Mus musculus Stefin-1 (Stfa1) [P35175]

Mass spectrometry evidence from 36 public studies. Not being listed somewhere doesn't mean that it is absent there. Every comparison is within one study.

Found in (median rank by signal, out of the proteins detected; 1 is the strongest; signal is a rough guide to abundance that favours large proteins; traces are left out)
Hoxb8-derived neutrophils; rank 13 of 3900 (1 study)
blood progenitor cells; rank 19 of 8300 (1 study)
leukemia stem cells; rank 180 of 6100 (2 studies, 74 to 280)
cornea; rank 100 of 880 (1 study)
cornea (Mus musculus with Homo sapiens); rank 120 of 830 (1 study)
tear fluid; rank 190 of 1300 (2 studies, 24 to 350)
AML cells; rank 460 of 5600 (1 study)
humerus; rank 140 of 240 (1 study)
skin; rank 600 of 2600 (4 studies, 400 to 1000)
back skin; rank 800 of 3600 (1 study)
urine; rank 680 of 2000 (1 study)
lung neutrophils; rank 990 of 4000 (2 studies, 850 to 1100)
forepaw; rank 960 of 3500 (1 study)
saliva; rank 890 of 2700 (1 study)
bone marrow-derived dendritic cells; rank 1000 of 3200 (1 study)
bone marrow neutrophils; rank 1200 of 4000 (3 studies, 810 to 1500)
fetal liver HSPCs; rank 1300 of 3300 (1 study)
colon (Mus musculus with Citrobacter rodentium); rank 1700 of 4700 (1 study)
bone marrow; rank 1900 of 5800 (2 studies, 720 to 3100)
synovial fluid cells; rank 1600 of 3100 (1 study)
heart left ventricle; rank 1700 of 2900 (1 study)
femur; rank 2600 of 6200 (1 study)
pelvis; rank 2500 of 6100 (1 study)
skeletal muscle; rank 3200 of 7500 (2 studies, 1500 to 5000)
forearm bone; rank 3000 of 6400 (1 study)
blood myeloid cells; rank 3300 of 6000 (1 study)
calvaria; rank 2900 of 4600 (1 study)
LM3 cells; rank 3700 of 5800 (1 study)

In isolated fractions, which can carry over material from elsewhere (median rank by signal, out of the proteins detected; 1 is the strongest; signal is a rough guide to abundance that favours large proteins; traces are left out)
bone marrow, cytoplasm; rank 840 of 7300 (1 study)
bone marrow neutrophils, neutrophil extracellular traps; rank 820 of 4600 (1 study)
bone marrow neutrophils, neutrophil extracellular traps (Mus musculus with SFTS virus); rank 1200 of 4200 (1 study)

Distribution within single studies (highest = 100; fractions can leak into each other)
paw skin 100

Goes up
tibial bone marrow of adult male C57BL/6JCrl mice; adenine-induced chronic kidney disease vs control diet, both vehicle-treated: 2-fold (n=5)
cytoplasmic fraction of bone marrow cells from INR leukemic mice co-cultured with bone marrow endothelial cells; Compound 27 Elovl1 inhibitor (5 days) vs vehicle: 2-fold (n=3)
tibial cortical bone of adult male C57BL/6JCrl mice with bone marrow removed; adenine-induced chronic kidney disease vs control diet, both vehicle-treated: 1.9-fold (n=5)
forepaws of mice; RDEB vs wild type, 3-4 weeks old: 9-fold (n=3)
neutrophils differentiated from mouse Hoxb8 cells for 4 days vs mouse Hoxb8 cell-derived progenitors, before differentiation; day 4 neutrophils vs day 0 progenitors, control cells: quantified only in d4 control (n=3)
skin of mice; skin incision vs sham: 2.4-fold (n=3)
back skin of adult mice; imiquimod with vehicle gel vs vehicle gel only: 13-fold (n=6)

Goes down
FACS-sorted blood progenitor cells from mice; GATA-2 -77 enhancer mutant vs wild type: 5.3-fold (n=3)
whole lenses of postnatal day 1 C57BL/6J mice vs whole lenses of embryonic day 15.5 C57BL/6J mice; postnatal day 1 vs embryonic day 15.5, wild type: 2.8-fold (n=3)
liver of C57BL/6J mice; 4 weeks vs 1 week of age: quantified only in 1 week (n=10)
back skin of mice; old vs young: 5.5-fold (n=4)
spleen of C57BL/6J mice; 4 weeks vs 1 week of age: 91-fold (n=10)
tears of adult female mice; corneal abrasion (18 h) vs basal, in Pax6+/+ mice: 1.6-fold (n=5)
tears of adult female mice; corneal abrasion (18 h) vs basal, in Pax6+/- mutant mice: 1.8-fold (n=5)
tears of adult male mice; corneal abrasion (18 h) vs basal, in Pax6+/- mutant mice: 1.9-fold (n=5)